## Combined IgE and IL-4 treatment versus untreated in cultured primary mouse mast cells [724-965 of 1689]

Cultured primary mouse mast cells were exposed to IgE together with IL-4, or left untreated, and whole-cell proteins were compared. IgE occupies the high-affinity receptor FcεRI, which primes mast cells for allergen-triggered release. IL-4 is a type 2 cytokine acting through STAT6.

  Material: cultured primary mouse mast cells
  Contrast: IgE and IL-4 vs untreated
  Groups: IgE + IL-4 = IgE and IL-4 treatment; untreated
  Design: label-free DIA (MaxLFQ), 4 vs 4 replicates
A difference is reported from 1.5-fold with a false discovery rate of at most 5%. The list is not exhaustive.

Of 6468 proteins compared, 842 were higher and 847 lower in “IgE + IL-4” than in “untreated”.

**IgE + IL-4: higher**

| gene name | description | factor | replicates agreeing |
| --- | --- | --- | --- |
| Mavs | Mitochondrial antiviral-signaling protein | 1.9× | 4/4 |
| Fam3c | Protein FAM3C | 1.9× | 4/4 |
| Igf2 | Insulin-like growth factor 2 | 1.9× | 3/3 |
| Ntng2 | Netrin-G2 | 1.9× | 4/4 |
| Nagpa | N-acetylglucosamine-1-phosphodiester alpha-N-acetylglucosaminidase | 1.9× | 4/4 |
| Lamc1 | Laminin subunit gamma-1 | 1.9× | 4/4 |
| Furin | Furin | 1.9× | 4/4 |
| Kcna2 | Potassium voltage-gated channel subfamily A member 2 | 1.9× | 4/4 |
| Stat5a | Signal transducer and activator of transcription 5A | 1.9× | 4/4 |
| Ctbs | Di-N-acetylchitobiase | 1.9× | 4/4 |
| Znf609 | Zinc finger protein 609 | 1.9× | 4/4 |
| Slc23a2 | Solute carrier family 23 member 2 | 1.9× | 4/4 |
| Erp44 | Endoplasmic reticulum resident protein 44 | 1.9× | 4/4 |
| Gyg1 | Glycogenin-1 | 1.9× | 4/4 |
| Cd82 | CD82 antigen | 1.9× | 4/4 |
| Ubxn2b | UBX domain-containing protein 2B | 1.9× | 4/4 |
| Lrpap1 | Alpha-2-macroglobulin receptor-associated protein | 1.9× | 4/4 |
| Slc45a3 | Solute carrier family 45 member 3 | 1.9× | 4/4 |
| Q8C3W1 | Uncharacterized protein C1orf198 homolog | 1.9× | 4/4 |
| Stx12 | Syntaxin-12 | 1.9× | 4/4 |
| Atp6v1e1 | V-type proton ATPase subunit E 1 | 1.9× | 4/4 |
| Lum | Lumican | 1.9× | 4/4 |
| Atp5pd | ATP synthase peripheral stalk subunit d, mitochondrial | 1.9× | 4/4 |
| Mcfd2 | Multiple coagulation factor deficiency protein 2 homolog | 1.9× | 4/4 |
| Polr2g | DNA-directed RNA polymerase II subunit RPB7 | 1.9× | 4/4 |
| Limd2 | LIM domain-containing protein 2 | 1.9× | 4/4 |
| Dtx3 | Probable E3 ubiquitin-protein ligase DTX3 | 1.9× | 4/4 |
| Mid1ip1 | Mid1-interacting protein 1 | 1.9× | 4/4 |
| Rab13 | Ras-related protein Rab-13 | 1.9× | 4/4 |
| Itga2b | Integrin alpha-IIb | 1.9× | 4/4 |
| Vti1b | Vesicle transport through interaction with t-SNAREs homolog 1B | 1.9× | 4/4 |
| Tnip1 | TNFAIP3-interacting protein 1 | 1.8× | 4/4 |
| Hdhd2 | Haloacid dehalogenase-like hydrolase domain-containing protein 2 | 1.8× | 4/4 |
| Pcbd1 | Pterin-4-alpha-carbinolamine dehydratase | 1.8× | 4/4 |
| H2-K1 | H-2 class I histocompatibility antigen, K-B alpha chain | 1.8× | 4/4 |
| Polr2f | DNA-directed RNA polymerases I, II, and III subunit RPABC2 | 1.8× | 4/4 |
| Rap1b | Ras-related protein Rap-1b | 1.8× | 4/4 |
| Dgat1 | Diacylglycerol O-acyltransferase 1 | 1.8× | 4/4 |
| Dip2a | Disco-interacting protein 2 homolog A | 1.8× | 4/4 |
| Hspa1l | Heat shock 70 kDa protein 1-like | 1.8× | 4/4 |
| Ncstn | Nicastrin | 1.8× | 4/4 |
| Nherf1 | Na(+)/H(+) exchange regulatory cofactor NHE-RF1 | 1.8× | 4/4 |
| Stat5b | Signal transducer and activator of transcription 5B | 1.8× | 4/4 |
| Snx12 | Sorting nexin-12 | 1.8× | 4/4 |
| Ewsr1 | RNA-binding protein EWS | 1.8× | 4/4 |
| Apoe | Apolipoprotein E | 1.8× | 4/4 |
| Cadm1 | Cell adhesion molecule 1 | 1.8× | 4/4 |
| Q9CRC3 | UPF0235 protein C15orf40 homolog | 1.8× | 4/4 |
| Gna15 | Guanine nucleotide-binding protein subunit alpha-15 | 1.8× | 4/4 |
| Sppl2b | Signal peptide peptidase-like 2B | 1.8× | 4/4 |
| Bet1 | BET1 homolog | 1.8× | 4/4 |
| M6pr | Cation-dependent mannose-6-phosphate receptor | 1.8× | 4/4 |
| Aak1 | AP2-associated protein kinase 1 | 1.8× | 4/4 |
| Pdrg1 | p53 and DNA damage-regulated protein 1 | 1.8× | 4/4 |
| Arl2bp | ADP-ribosylation factor-like protein 2-binding protein | 1.8× | 4/4 |
| Cln5 | Bis(monoacylglycero)phosphate synthase CLN5 | 1.8× | 4/4 |
| Ifnar2 | Interferon alpha/beta receptor 2 | 1.8× | 4/4 |
| Gpr171 | G-protein coupled receptor 171 | 1.8× | 4/4 |
| Hspe1 | 10 kDa heat shock protein, mitochondrial | 1.8× | 4/4 |
| C3 | Complement C3 | 1.8× | 4/4 |
| Pecam1 | Platelet endothelial cell adhesion molecule | 1.8× | 4/4 |
| Galc | Galactocerebrosidase | 1.8× | 4/4 |
| Rnase6 | Ribonuclease K6 | 1.8× | 4/4 |
| Elob | Elongin-B | 1.8× | 4/4 |
| Myl6 | Myosin light polypeptide 6 | 1.8× | 4/4 |
| Pip4k2a | Phosphatidylinositol 5-phosphate 4-kinase type-2 alpha | 1.8× | 4/4 |
| Srsf10 | Serine/arginine-rich splicing factor 10 | 1.8× | 4/4 |
| Fam219a | Protein FAM219A | 1.8× | 3/3 |
| Slc20a1 | Sodium-dependent phosphate transporter 1 | 1.8× | 4/4 |
| Myl12a | Myosin, light chain 12A, regulatory, non-sarcomeric | 1.8× | 4/4 |
| Timm8a1 | Mitochondrial import inner membrane translocase subunit Tim8 A | 1.8× | 4/4 |
| Sdcbp | Syntenin-1 | 1.8× | 4/4 |
| Snap23 | Synaptosomal-associated protein 23 | 1.8× | 4/4 |
| Ube2h | Ubiquitin-conjugating enzyme E2 H | 1.8× | 4/4 |
| Slc39a6 | Zinc transporter ZIP6 | 1.8× | 4/4 |
| Ppia | Peptidyl-prolyl cis-trans isomerase A | 1.8× | 4/4 |
| Ifitm2 | Interferon-induced transmembrane protein 2 | 1.8× | 4/4 |
| Rps15 | Small ribosomal subunit protein uS19 | 1.8× | 4/4 |
| Cd72 | B-cell differentiation antigen CD72 | 1.8× | 4/4 |
| Enpp4 | Bis(5'-adenosyl)-triphosphatase enpp4 | 1.8× | 4/4 |
| Lilrb4b | Leukocyte immunoglobulin-like receptor subfamily B member 4B | 1.8× | 4/4 |
| Lnpep | Leucyl-cystinyl aminopeptidase | 1.8× | 4/4 |
| Grap2 | GRB2-related adaptor protein 2 | 1.8× | 4/4 |
| Cyb561a3 | Lysosomal membrane ascorbate-dependent ferrireductase CYB561A3 | 1.8× | 4/4 |
| Cldnd1 | Claudin domain-containing protein 1 | 1.8× | 4/4 |
| Ubqln1 | Ubiquilin-1 | 1.8× | 4/4 |
| Nap1l1 | Nucleosome assembly protein 1-like 1 | 1.8× | 4/4 |
| Cttn | Src substrate cortactin | 1.8× | 4/4 |
| Sirpa | Tyrosine-protein phosphatase non-receptor type substrate 1 | 1.8× | 4/4 |
| Ankrd12 | Ankyrin repeat domain 12 | 1.8× | 3/3 |
| Glmp | Glycosylated lysosomal membrane protein | 1.8× | 4/4 |
| Micos13 | MICOS complex subunit MIC13 | 1.8× | 4/4 |
| Ramac | RNA guanine-N7 methyltransferase activating subunit | 1.8× | 4/4 |
| Eif1ax | Eukaryotic translation initiation factor 1A, X-chromosomal | 1.8× | 4/4 |
| P2rx4 | P2X purinoceptor 4 | 1.8× | 4/4 |
| Triap1 | TP53-regulated inhibitor of apoptosis 1 | 1.8× | 4/4 |
| Cbx3 | Chromobox protein homolog 3 | 1.8× | 4/4 |
| Sh3bgrl | Adapter Sh3bgrl | 1.8× | 4/4 |
| Cmtm7 | CKLF-like MARVEL transmembrane domain-containing protein 7 | 1.8× | 4/4 |
| Atp6ap1 | V-type proton ATPase subunit S1 | 1.8× | 4/4 |
| Asah2 | Neutral ceramidase | 1.8× | 4/4 |
| Atp6v0a1 | V-type proton ATPase 116 kDa subunit a 1 | 1.8× | 4/4 |
| Pnpo | Pyridoxine-5'-phosphate oxidase | 1.8× | 4/4 |
| Cfap418 | Cilia- and flagella-associated protein 418 | 1.8× | 4/4 |
| Eif4h | Eukaryotic translation initiation factor 4H | 1.8× | 4/4 |
| Ccdc43 | Coiled-coil domain-containing protein 43 | 1.8× | 4/4 |
| Sdhaf4 | Succinate dehydrogenase assembly factor 4, mitochondrial | 1.8× | 4/4 |
| Lamp1 | Lysosome-associated membrane glycoprotein 1 | 1.8× | 4/4 |
| Ufm1 | Ubiquitin-fold modifier 1 | 1.8× | 4/4 |
| Cd151 | CD151 antigen | 1.8× | 4/4 |
| Gpr108 | Protein GPR108 | 1.8× | 2/2 |
| Rgs19 | Regulator of G-protein signaling 19 | 1.8× | 4/4 |
| Spn | Leukosialin | 1.8× | 4/4 |
| Rcn1 | Reticulocalbin-1 | 1.8× | 4/4 |
| Mlxip | MLX-interacting protein | 1.8× | 4/4 |
| Snw1 | SNW domain-containing protein 1 | 1.8× | 4/4 |
| Rcn2 | Reticulocalbin-2 | 1.8× | 4/4 |
| Emd | Emerin | 1.8× | 4/4 |
| Adgrg1 | Adhesion G-protein coupled receptor G1 | 1.8× | 4/4 |
| Tmem50a | Transmembrane protein 50A | 1.8× | 4/4 |
| Capzb | F-actin-capping protein subunit beta | 1.8× | 4/4 |

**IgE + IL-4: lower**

| gene | description | factor | replicates agreeing |
| --- | --- | --- | --- |
| Sugp2 | SURP and G-patch domain-containing protein 2 | 1.9× | 4/4 |
| Lmnb1 | Lamin-B1 | 1.9× | 4/4 |
| Xpo5 | Exportin-5 | 1.9× | 4/4 |
| Myo1g | Unconventional myosin-Ig | 1.9× | 4/4 |
| Arl5a | ADP-ribosylation factor-like protein 5A | 1.9× | 4/4 |
| Zmiz2 | Zinc finger MIZ domain-containing protein 2 | 1.8× | 4/4 |
| Ybx3 | Y-box-binding protein 3 | 1.8× | 4/4 |
| Rbm19 | Probable RNA-binding protein 19 | 1.8× | 4/4 |
| Zfp180 | Zinc finger protein 180 | 1.8× | 4/4 |
| Dph1 | 2-(3-amino-3-carboxypropyl)histidine synthase subunit 1 | 1.8× | 3/3 |
| Sorbs2 | Sorbin and SH3 domain-containing protein 2 | 1.8× | 4/4 |
| Dhx34 | Probable ATP-dependent RNA helicase DHX34 | 1.8× | 3/3 |
| Dnajb5 | DnaJ homolog subfamily B member 5 | 1.8× | 4/4 |
| Tyw1 | S-adenosyl-L-methionine-dependent tRNA 4-demethylwyosine synthase TYW1 | 1.8× | 4/4 |
| Rfesd | Rieske domain-containing protein | 1.8× | 2/2 |
| Dhx9 | ATP-dependent RNA helicase A | 1.8× | 4/4 |
| Kif14 | Kinesin-like protein KIF14 | 1.8× | 4/4 |
| Tle3 | Transducin-like enhancer protein 3 | 1.8× | 4/4 |
| Oxsm | 3-oxoacyl-[acyl-carrier-protein] synthase, mitochondrial | 1.8× | 2/2 |
| Anln | Anillin | 1.8× | 4/4 |
| Pik3ap1 | Phosphoinositide 3-kinase adapter protein 1 | 1.8× | 3/3 |
| Cog4 | Conserved oligomeric Golgi complex subunit 4 | 1.8× | 4/4 |
| Acsf2 | Medium-chain acyl-CoA ligase ACSF2, mitochondrial | 1.8× | 4/4 |
| Cdk4 | Cyclin-dependent kinase 4 | 1.8× | 4/4 |
| Eif3m | Eukaryotic translation initiation factor 3 subunit M | 1.8× | 4/4 |
| Matr3 | Matrin-3 | 1.8× | 4/4 |
| Sh2d1b | SH2 domain-containing protein 1B | 1.8× | 4/4 |
| Mrps24 | Small ribosomal subunit protein uS3m | 1.8× | 4/4 |
| Pnpla6 | Patatin-like phospholipase domain-containing protein 6 | 1.8× | 4/4 |
| Elp2 | Elongator complex protein 2 | 1.8× | 2/2 |
| Nup93 | Nuclear pore complex protein Nup93 | 1.8× | 4/4 |
| Sun1 | SUN domain-containing protein 1 | 1.8× | 4/4 |
| Pop4 | Ribonuclease P protein subunit p29 | 1.8× | 4/4 |
| Ddx18 | ATP-dependent RNA helicase DDX18 | 1.8× | 4/4 |
| Satb1 | DNA-binding protein SATB1 | 1.8× | 2/2 |
| Ccar1 | Cell division cycle and apoptosis regulator protein 1 | 1.8× | 4/4 |
| Nynrin | Protein NYNRIN | 1.8× | 4/4 |
| Hjurp | Holliday junction recognition protein | 1.8× | 3/3 |
| Ppp2r1b | Serine/threonine-protein phosphatase 2A 65 kDa regulatory subunit A beta isoform | 1.8× | 4/4 |
| Wdr43 | WD repeat-containing protein 43 | 1.8× | 3/3 |
| Prim1 | DNA primase small subunit | 1.8× | 4/4 |
| Tk1 | Thymidine kinase, cytosolic | 1.8× | 3/3 |
| Ctr9 | RNA polymerase-associated protein CTR9 homolog | 1.8× | 4/4 |
| Sart3 | Spliceosome associated factor 3, U4/U6 recycling protein | 1.8× | 4/4 |
| Mybbp1a | Myb-binding protein 1A | 1.8× | 4/4 |
| Ubr2 | E3 ubiquitin-protein ligase UBR2 | 1.8× | 4/4 |
| Trim47 | E3 ubiquitin-protein ligase TRIM47 | 1.8× | 4/4 |
| Nono | Non-POU domain-containing octamer-binding protein | 1.8× | 4/4 |
| Rab28 | Ras-related protein Rab-28 | 1.8× | 3/3 |
| Mrpl10 | Large ribosomal subunit protein uL10m | 1.8× | 3/3 |
| Hs6st1 | Heparan-sulfate 6-O-sulfotransferase 1 | 1.8× | 4/4 |
| Foxk2 | Forkhead box protein K2 | 1.8× | 4/4 |
| Cenpv | Centromere protein V | 1.8× | 4/4 |
| Ppp2r3a | 3222402P14Rik protein | 1.8× | 4/4 |
| Cwf19l2 | CWF19-like protein 2 | 1.8× | 4/4 |
| Prim2 | DNA primase large subunit | 1.8× | 4/4 |
| Sntb2 | Beta-2-syntrophin | 1.8× | 4/4 |
| Ints10 | Integrator complex subunit 10 | 1.8× | 2/2 |
| Ndc1 | Nucleoporin NDC1 | 1.8× | 4/4 |
| Cdc16 | Cell division cycle protein 16 homolog | 1.8× | 4/4 |
| Uba3 | NEDD8-activating enzyme E1 catalytic subunit | 1.8× | 4/4 |
| Trim24 | Transcription intermediary factor 1-alpha | 1.8× | 4/4 |
| Ric8a | Chaperone Ric-8A | 1.8× | 4/4 |
| Pcna | Proliferating cell nuclear antigen | 1.8× | 4/4 |
| Gtf2i | General transcription factor II-I | 1.8× | 4/4 |
| Tacc3 | Transforming acidic coiled-coil-containing protein 3 | 1.8× | 4/4 |
| Aldh3a1 | Aldehyde dehydrogenase, dimeric NADP-preferring | 1.8× | 4/4 |
| Trim11 | E3 ubiquitin-protein ligase TRIM11 | 1.8× | 4/4 |
| Larp7 | La-related protein 7 | 1.8× | 4/4 |
| Kansl2 | KAT8 regulatory NSL complex subunit 2 | 1.8× | 2/2 |
| Gcfc2 | Intron Large complex component GCFC2 | 1.8× | 4/4 |
| Gnl3 | Guanine nucleotide-binding protein-like 3 | 1.8× | 4/4 |
| Pfas | Phosphoribosylformylglycinamidine synthase | 1.8× | 4/4 |
| Smarcc2 | SWI/SNF complex subunit SMARCC2 | 1.8× | 4/4 |
| Alox5ap | Arachidonate 5-lipoxygenase-activating protein | 1.8× | 4/4 |
| Naa20 | N-alpha-acetyltransferase 20 | 1.8× | 4/4 |
| Pold3 | DNA polymerase delta subunit 3 | 1.8× | 4/4 |
| Wdhd1 | WD repeat and HMG-box DNA-binding protein 1 | 1.8× | 4/4 |
| Ptk2b | Protein-tyrosine kinase 2-beta | 1.8× | 4/4 |
| Pola1 | DNA polymerase alpha catalytic subunit | 1.8× | 4/4 |
| Magoh/Magohb | Protein mago nashi homolog | 1.8× | 4/4 |
| Ints3 | Integrator complex subunit 3 | 1.8× | 4/4 |
| Arid2 | AT-rich interactive domain-containing protein 2 | 1.8× | 4/4 |
| Hikeshi | Protein Hikeshi | 1.8× | 3/3 |
| Vps51 | Vacuolar protein sorting-associated protein 51 homolog | 1.8× | 4/4 |
| Ddx50 | ATP-dependent RNA helicase DDX50 | 1.8× | 4/4 |
| Nfrkb | Nuclear factor related to kappa-B-binding protein | 1.8× | 4/4 |
| Ubr3 | E3 ubiquitin-protein ligase UBR3 | 1.8× | 4/4 |
| Pclaf | PCNA-associated factor | 1.8× | 3/3 |
| Rmnd5a | E3 ubiquitin-protein ligase RMND5A | 1.8× | 4/4 |
| Mlh1 | DNA mismatch repair protein Mlh1 | 1.8× | 4/4 |
| Atxn10 | Ataxin-10 | 1.8× | 4/4 |
| Xpnpep3 | Xaa-Pro aminopeptidase 3 | 1.8× | 3/3 |
| Ddx31 | ATP-dependent DNA helicase DDX31 | 1.8× | 4/4 |
| H2az1/H2az2 | Histone H2A.Z | 1.8× | 4/4 |
| Tor1a | Torsin-1A | 1.8× | 4/4 |
| Edc4 | Enhancer of mRNA-decapping protein 4 | 1.8× | 4/4 |
| Tnpo2 | Transportin-2 | 1.8× | 4/4 |
| Ip6k1 | Inositol hexakisphosphate kinase 1 | 1.8× | 4/4 |
| Dnmt1 | DNA (cytosine-5)-methyltransferase 1 | 1.8× | 4/4 |
| Glyr1 | Cytokine-like nuclear factor N-PAC | 1.8× | 4/4 |
| Ap1s1 | AP-1 complex subunit sigma-1A | 1.8× | 4/4 |
| Fam111a | Serine protease FAM111A | 1.8× | 2/2 |
| Fam76a | Protein FAM76A | 1.8× | 4/4 |
| Rexo1 | RNA exonuclease 1 homolog | 1.8× | 4/4 |
| Rad18 | E3 ubiquitin-protein ligase RAD18 | 1.8× | 4/4 |
| Ndufa9 | NADH dehydrogenase [ubiquinone] 1 alpha subcomplex subunit 9, mitochondrial | 1.8× | 4/4 |
| Rfc5 | Replication factor C subunit 5 | 1.7× | 4/4 |
| Tspyl1 | Testis-specific Y-encoded-like protein 1 | 1.7× | 3/3 |
| Gask1b | Golgi-associated kinase 1B | 1.7× | 4/4 |
| Me2 | NAD-dependent malic enzyme, mitochondrial | 1.7× | 4/4 |
| Pds5a | Sister chromatid cohesion protein PDS5 homolog A | 1.7× | 4/4 |
| Txnip | Thioredoxin-interacting protein | 1.7× | 4/4 |
| Morc2a | ATPase MORC2A | 1.7× | 4/4 |
| Bcat2 | Branched-chain-amino-acid aminotransferase, mitochondrial | 1.7× | 4/4 |
| Kat6a | Histone acetyltransferase KAT6A | 1.7× | 4/4 |
| Gls | Glutaminase kidney isoform, mitochondrial | 1.7× | 4/4 |
| Tpx2 | Targeting protein for Xklp2 | 1.7× | 4/4 |
| Ddx54 | ATP-dependent RNA helicase DDX54 | 1.7× | 4/4 |
| Capn2 | Calpain-2 catalytic subunit | 1.7× | 4/4 |
| Nol9 | Polynucleotide 5'-hydroxyl-kinase NOL9 | 1.7× | 4/4 |